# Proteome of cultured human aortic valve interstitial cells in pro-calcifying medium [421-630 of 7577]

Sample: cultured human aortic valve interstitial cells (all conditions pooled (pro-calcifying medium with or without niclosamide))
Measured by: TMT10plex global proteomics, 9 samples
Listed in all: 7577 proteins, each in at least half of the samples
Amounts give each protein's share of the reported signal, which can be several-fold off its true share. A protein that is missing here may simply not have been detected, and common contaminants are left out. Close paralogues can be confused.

| rank | gene | protein name | abundance (%) |
| --- | --- | --- | --- |
| 421 | IGF2R | Cation-independent mannose-6-phosphate receptor | 0.04 |
| 422 | CD47 | Leukocyte surface antigen CD47 | 0.04 |
| 423 | RDH11 | Retinol dehydrogenase 11 | 0.04 |
| 424 | MOGS | Mannosyl-oligosaccharide glucosidase | 0.039 |
| 425 | GPD2 | Glycerol-3-phosphate dehydrogenase, mitochondrial | 0.039 |
| 426 | RAB1B | Ras-related protein Rab-1B | 0.039 |
| 427 | PYGB | Glycogen phosphorylase, brain form | 0.039 |
| 428 | STOM | Stomatin | 0.039 |
| 429 | RPL9 | Large ribosomal subunit protein uL6 | 0.039 |
| 430 | RPL35 | Large ribosomal subunit protein uL29 | 0.039 |
| 431 | RTCB | RNA-splicing ligase RtcB homolog | 0.039 |
| 432 | CNP | 2',3'-cyclic-nucleotide 3'-phosphodiesterase | 0.039 |
| 433 | ATP6V1B2 | V-type proton ATPase subunit B, brain isoform | 0.039 |
| 434 | SDHB | Succinate dehydrogenase [ubiquinone] iron-sulfur subunit, mitochondrial | 0.039 |
| 435 | CTNND1 | Catenin delta-1 | 0.039 |
| 436 | RANBP2 | E3 SUMO-protein ligase RanBP2 | 0.039 |
| 437 | PRKAR1A | cAMP-dependent protein kinase type I-alpha regulatory subunit | 0.039 |
| 438 | DSTN | Destrin | 0.039 |
| 439 | RPL18A | Large ribosomal subunit protein eL20 | 0.039 |
| 440 | OAT | Ornithine aminotransferase, mitochondrial | 0.038 |
| 441 | EIF3C/EIF3CL | Eukaryotic translation initiation factor 3 subunit C | 0.038 |
| 442 | MYL12A/MYL12B | Myosin regulatory light chain 12A | 0.038 |
| 443 | SEC31A | Protein transport protein Sec31A | 0.038 |
| 444 | ACTR1A | Alpha-centractin | 0.038 |
| 445 | CKAP5 | Cytoskeleton-associated protein 5 | 0.038 |
| 446 | PSMC2 | 26S proteasome regulatory subunit 7 | 0.038 |
| 447 | ERLIN2 | Erlin-2 | 0.038 |
| 448 | TMEM43 | Transmembrane protein 43 | 0.038 |
| 449 | ABCC1 | Multidrug resistance-associated protein 1 | 0.038 |
| 450 | SERPINB6 | Serpin B6 | 0.037 |
| 451 | IPO5 | Importin-5 | 0.037 |
| 452 | PDIA5 | Protein disulfide-isomerase A5 | 0.037 |
| 453 | GSTK1 | Glutathione S-transferase kappa 1 | 0.037 |
| 454 | LETM1 | Mitochondrial proton/calcium exchanger protein | 0.037 |
| 455 | SNRNP200 | U5 small nuclear ribonucleoprotein 200 kDa helicase | 0.037 |
| 456 | NDUFS3 | NADH dehydrogenase [ubiquinone] iron-sulfur protein 3, mitochondrial | 0.037 |
| 457 | MACROH2A1 | Core histone macro-H2A.1 | 0.037 |
| 458 | EIF2S3/EIF2S3B | Eukaryotic translation initiation factor 2 subunit 3 | 0.037 |
| 459 | SHMT2 | Serine hydroxymethyltransferase, mitochondrial | 0.037 |
| 460 | EIF2S1 | Eukaryotic translation initiation factor 2 subunit 1 | 0.037 |
| 461 | MYO6 | Unconventional myosin-VI | 0.037 |
| 462 | PFN1 | Profilin-1 | 0.037 |
| 463 | DDX1 | ATP-dependent RNA helicase DDX1 | 0.037 |
| 464 | PSMD2 | 26S proteasome non-ATPase regulatory subunit 2 | 0.037 |
| 465 | ATP1B3 | Sodium/potassium-transporting ATPase subunit beta-3 | 0.037 |
| 466 | DNAJC3 | DnaJ homolog subfamily C member 3 | 0.037 |
| 467 | RAB18 | Ras-related protein Rab-18 | 0.036 |
| 468 | CNN2 | Calponin-2 | 0.036 |
| 469 | GALNT2 | Polypeptide N-acetylgalactosaminyltransferase 2 | 0.036 |
| 470 | PLOD2 | Procollagen-lysine,2-oxoglutarate 5-dioxygenase 2 | 0.036 |
| 471 | PDHB | Pyruvate dehydrogenase E1 component subunit beta, mitochondrial | 0.036 |
| 472 | DDX5 | Probable ATP-dependent RNA helicase DDX5 | 0.036 |
| 473 | NSF | Vesicle-fusing ATPase | 0.036 |
| 474 | PDHA1 | Pyruvate dehydrogenase E1 component subunit alpha, somatic form, mitochondrial | 0.036 |
| 475 | RPL5 | Large ribosomal subunit protein uL18 | 0.036 |
| 476 | RAC1 | Ras-related C3 botulinum toxin substrate 1 | 0.036 |
| 477 | TRPV2 | Transient receptor potential cation channel subfamily V member 2 | 0.036 |
| 478 | SLC25A5 | ADP/ATP translocase 2 | 0.036 |
| 479 | RPS6 | Small ribosomal subunit protein eS6 | 0.036 |
| 480 | MANF | Mesencephalic astrocyte-derived neurotrophic factor | 0.036 |
| 481 | TMED9 | Transmembrane emp24 domain-containing protein 9 | 0.036 |
| 482 | COX5B | Cytochrome c oxidase subunit 5B, mitochondrial | 0.036 |
| 483 | RPL32 | Large ribosomal subunit protein eL32 | 0.036 |
| 484 | PDGFRA | Platelet-derived growth factor receptor alpha | 0.035 |
| 485 | HNRNPL | Heterogeneous nuclear ribonucleoprotein L | 0.035 |
| 486 | RAD50 | DNA repair protein RAD50 | 0.035 |
| 487 | PSMA1 | Proteasome subunit alpha type-1 | 0.035 |
| 488 | SUCLG2 | Succinate--CoA ligase [GDP-forming] subunit beta, mitochondrial | 0.035 |
| 489 | ECE1 | Endothelin-converting enzyme 1 | 0.035 |
| 490 | IARS1 | Isoleucine--tRNA ligase, cytoplasmic | 0.035 |
| 491 | COL6A1 | Collagen alpha-1(VI) chain | 0.035 |
| 492 | ACTR3 | Actin-related protein 3 | 0.035 |
| 493 | KDELR1 | ER lumen protein-retaining receptor 1 | 0.035 |
| 494 | NOMO3/NOMO2 | BOS complex subunit NOMO3 | 0.034 |
| 495 | THRAP3 | Thyroid hormone receptor-associated protein 3 | 0.034 |
| 496 | CBR1 | Carbonyl reductase [NADPH] 1 | 0.034 |
| 497 | ALDH7A1 | Alpha-aminoadipic semialdehyde dehydrogenase | 0.034 |
| 498 | GAA | Lysosomal alpha-glucosidase | 0.034 |
| 499 | MTCH2 | Mitochondrial carrier homolog 2 | 0.034 |
| 500 | CAPZB | F-actin-capping protein subunit beta | 0.034 |
| 501 | OSBPL8 | Oxysterol-binding protein-related protein 8 | 0.034 |
| 502 | ACTR2 | Actin-related protein 2 | 0.034 |
| 503 | ERP44 | Endoplasmic reticulum resident protein 44 | 0.034 |
| 504 | GOLGA4 | Golgin subfamily A member 4 | 0.034 |
| 505 | RPL21 | Large ribosomal subunit protein eL21 | 0.034 |
| 506 | FLOT2 | Flotillin-2 | 0.034 |
| 507 | CAPN2 | Calpain-2 catalytic subunit | 0.034 |
| 508 | MFGE8 | Lactadherin | 0.034 |
| 509 | AHCY | Adenosylhomocysteinase | 0.034 |
| 510 | SPCS2 | Signal peptidase complex subunit 2 | 0.034 |
| 511 | HLA-C | HLA class I histocompatibility antigen, C alpha chain | 0.033 |
| 512 | REEP5 | Receptor expression-enhancing protein 5 | 0.033 |
| 513 | GPI | Glucose-6-phosphate isomerase | 0.033 |
| 514 | BZW1 | eIF5-mimic protein 2 | 0.033 |
| 515 | SLC25A11 | Mitochondrial 2-oxoglutarate/malate carrier protein | 0.033 |
| 516 | AFG3L2 | Mitochondrial inner membrane m-AAA protease component AFG3L2 | 0.033 |
| 517 | AIFM1 | Apoptosis-inducing factor 1, mitochondrial | 0.033 |
| 518 | COLGALT1 | Procollagen galactosyltransferase 1 | 0.033 |
| 519 | ANXA11 | Annexin A11 | 0.033 |
| 520 | VDAC3 | Non-selective voltage-gated ion channel VDAC3 | 0.033 |
| 521 | SEPTIN2 | Septin-2 | 0.033 |
| 522 | RPL38 | Large ribosomal subunit protein eL38 | 0.033 |
| 523 | PGAM1 | Phosphoglycerate mutase 1 | 0.033 |
| 524 | PSMD13 | 26S proteasome non-ATPase regulatory subunit 13 | 0.033 |
| 525 | PPA1 | Inorganic pyrophosphatase | 0.032 |
| 526 | DDB1 | DNA damage-binding protein 1 | 0.032 |
| 527 | EIF5B | Eukaryotic translation initiation factor 5B | 0.032 |
| 528 | JUP | Junction plakoglobin | 0.032 |
| 529 | ACSL3 | Fatty acid CoA ligase Acsl3 | 0.032 |
| 530 | ALDH9A1 | 4-trimethylaminobutyraldehyde dehydrogenase | 0.032 |
| 531 | GDI2 | Rab GDP dissociation inhibitor beta | 0.032 |
| 532 | TNS1 | Tensin-1 | 0.032 |
| 533 | TRAP1 | Heat shock protein 75 kDa, mitochondrial | 0.032 |
| 534 | TSPAN3 | Tetraspanin-3 | 0.032 |
| 535 | PSMD11 | 26S proteasome non-ATPase regulatory subunit 11 | 0.031 |
| 536 | PRCP | Lysosomal Pro-X carboxypeptidase | 0.031 |
| 537 | RSL1D1 | Ribosomal L1 domain-containing protein 1 | 0.031 |
| 538 | KARS1 | Lysine--tRNA ligase | 0.031 |
| 539 | COX6B1 | Cytochrome c oxidase subunit 6B1 | 0.031 |
| 540 | HSDL2 | Hydroxysteroid dehydrogenase-like protein 2 | 0.031 |
| 541 | UQCRQ | Cytochrome b-c1 complex subunit 8 | 0.031 |
| 542 | DECR1 | 2,4-dienoyl-CoA reductase [(3E)-enoyl-CoA-producing], mitochondrial | 0.031 |
| 543 | ALDH1B1 | Aldehyde dehydrogenase X, mitochondrial | 0.031 |
| 544 | H1-0 | Histone H1.0 | 0.031 |
| 545 | YARS1 | Tyrosine--tRNA ligase, cytoplasmic | 0.031 |
| 546 | GNB2 | Guanine nucleotide-binding protein G(I)/G(S)/G(T) subunit beta-2 | 0.031 |
| 547 | TOP1 | DNA topoisomerase 1 | 0.031 |
| 548 | PLBD2 | Putative phospholipase B-like 2 | 0.031 |
| 549 | CAST | Calpastatin | 0.031 |
| 550 | INF2 | Inverted formin-2 | 0.031 |
| 551 | SUCLG1 | Succinate--CoA ligase [ADP/GDP-forming] subunit alpha, mitochondrial | 0.031 |
| 552 | HNRNPR | Heterogeneous nuclear ribonucleoprotein R | 0.031 |
| 553 | CD59 | CD59 glycoprotein | 0.031 |
| 554 | S100A11 | Protein S100-A11 | 0.031 |
| 555 | RAB6A | Ras-related protein Rab-6A | 0.031 |
| 556 | NDUFV1 | NADH dehydrogenase [ubiquinone] flavoprotein 1, mitochondrial | 0.031 |
| 557 | BCAP29 | B-cell receptor-associated protein 29 | 0.031 |
| 558 | RALA | Ras-related protein Ral-A | 0.03 |
| 559 | LMAN1 | Protein ERGIC-53 | 0.03 |
| 560 | ATP5PB | ATP synthase peripheral stalk subunit b, mitochondrial | 0.03 |
| 561 | PLOD3 | Multifunctional procollagen lysine hydroxylase and glycosyltransferase LH3 | 0.03 |
| 562 | MYDGF | Myeloid-derived growth factor | 0.03 |
| 563 | CDC37 | Hsp90 co-chaperone Cdc37 | 0.03 |
| 564 | HADH | Hydroxyacyl-coenzyme A dehydrogenase, mitochondrial | 0.03 |
| 565 | IVD | Isovaleryl-CoA dehydrogenase, mitochondrial | 0.03 |
| 566 | PSMD6 | 26S proteasome non-ATPase regulatory subunit 6 | 0.03 |
| 567 | CES1 | Liver carboxylesterase 1 | 0.03 |
| 568 | RAB1A | Ras-related protein Rab-1A | 0.03 |
| 569 | VCAN | Versican core protein | 0.03 |
| 570 | ACSL1 | Long-chain-fatty-acid--CoA ligase 1 | 0.03 |
| 571 | NDUFA10 | NADH dehydrogenase [ubiquinone] 1 alpha subcomplex subunit 10, mitochondrial | 0.03 |
| 572 | CDC42BPB | Serine/threonine-protein kinase MRCK beta | 0.03 |
| 573 | AP2M1 | AP-2 complex subunit mu | 0.029 |
| 574 | ISG15 | Ubiquitin-like protein ISG15 | 0.029 |
| 575 | AP3B1 | AP-3 complex subunit beta-1 | 0.029 |
| 576 | PSMD3 | 26S proteasome non-ATPase regulatory subunit 3 | 0.029 |
| 577 | HIBCH | 3-hydroxyisobutyryl-CoA hydrolase, mitochondrial | 0.029 |
| 578 | LAMP2 | Lysosome-associated membrane glycoprotein 2 | 0.029 |
| 579 | FKBP9 | Peptidyl-prolyl cis-trans isomerase FKBP9 | 0.029 |
| 580 | FHL2 | Four and a half LIM domains protein 2 | 0.029 |
| 581 | ANO10 | Anoctamin-10 | 0.029 |
| 582 | GSTO1 | Glutathione S-transferase omega-1 | 0.029 |
| 583 | IFI16 | Gamma-interferon-inducible protein 16 | 0.029 |
| 584 | SEC61A1/SEC61A2 | Protein transport protein Sec61 subunit alpha isoform 1 | 0.029 |
| 585 | ATP6V0D1 | V-type proton ATPase subunit d 1 | 0.029 |
| 586 | DNAJC13 | DnaJ homolog subfamily C member 13 | 0.029 |
| 587 | PYGL | Glycogen phosphorylase, liver form | 0.029 |
| 588 | CLIP1 | CAP-Gly domain-containing linker protein 1 | 0.029 |
| 589 | SEPTIN11 | Septin-11 | 0.029 |
| 590 | TIMM44 | Mitochondrial import inner membrane translocase subunit TIM44 | 0.029 |
| 591 | PLXNB2 | Plexin-B2 | 0.029 |
| 592 | SEC23A | Protein transport protein Sec23A | 0.029 |
| 593 | ALDH6A1 | Methylmalonate-semialdehyde/malonate-semialdehyde dehydrogenase [acylating], mitochondrial | 0.029 |
| 594 | SF3B1 | Splicing factor 3B subunit 1 | 0.029 |
| 595 | FUBP1 | Far upstream element-binding protein 1 | 0.029 |
| 596 | PPL | Periplakin | 0.029 |
| 597 | ADH5 | Alcohol dehydrogenase class-3 | 0.028 |
| 598 | LNPEP | Leucyl-cystinyl aminopeptidase | 0.028 |
| 599 | RPL34 | Large ribosomal subunit protein eL34 | 0.028 |
| 600 | TM9SF3 | Transmembrane 9 superfamily member 3 | 0.028 |
| 601 | PSMA3 | Proteasome subunit alpha type-3 | 0.028 |
| 602 | DCTN2 | Dynactin subunit 2 | 0.028 |
| 603 | GSPT1 | Eukaryotic peptide chain release factor GTP-binding subunit ERF3A | 0.028 |
| 604 | DLAT | Dihydrolipoyllysine-residue acetyltransferase component of pyruvate dehydrogenase complex, mitochondrial | 0.028 |
| 605 | S100A13 | Protein S100-A13 | 0.028 |
| 606 | YLPM1 | YLP motif-containing protein 1 | 0.028 |
| 607 | LAMP1 | Lysosome-associated membrane glycoprotein 1 | 0.028 |
| 608 | SAMM50 | Sorting and assembly machinery component 50 homolog | 0.028 |
| 609 | PPA2 | Inorganic pyrophosphatase 2, mitochondrial | 0.028 |
| 610 | TCP1 | T-complex protein 1 subunit alpha | 0.028 |
| 611 | EEF1D | Elongation factor 1-delta | 0.028 |
| 612 | RPS8 | Small ribosomal subunit protein eS8 | 0.028 |
| 613 | HNRNPA1/HNRNPA1L2/HNRNPA1L3 | Heterogeneous nuclear ribonucleoprotein A1 | 0.028 |
| 614 | RALY | RNA-binding protein Raly | 0.028 |
| 615 | MX1 | Interferon-induced GTP-binding protein Mx1 | 0.028 |
| 616 | CTSB | Cathepsin B | 0.028 |
| 617 | HP1BP3 | Heterochromatin protein 1-binding protein 3 | 0.028 |
| 618 | IGFBP7 | Insulin-like growth factor-binding protein 7 | 0.028 |
| 619 | CYP1B1 | Cytochrome P450 1B1 | 0.028 |
| 620 | SRP14 | Signal recognition particle 14 kDa protein | 0.028 |
| 621 | ILK | Scaffold protein ILK | 0.028 |
| 622 | ST13/ST13P4/ST13P5 | Hsc70-interacting protein | 0.028 |
| 623 | FDXR | NADPH:adrenodoxin oxidoreductase, mitochondrial | 0.028 |
| 624 | TCOF1 | Treacle protein | 0.028 |
| 625 | VARS1 | Valine--tRNA ligase | 0.028 |
| 626 | MTHFD1 | C-1-tetrahydrofolate synthase, cytoplasmic | 0.028 |
| 627 | PSMC1 | 26S proteasome regulatory subunit 4 | 0.028 |
| 628 | DPYSL3 | Dihydropyrimidinase-related protein 3 | 0.027 |
| 629 | STT3B | Dolichyl-diphosphooligosaccharide--protein glycosyltransferase subunit STT3B | 0.027 |
| 630 | LAP3 | Cytosol aminopeptidase | 0.027 |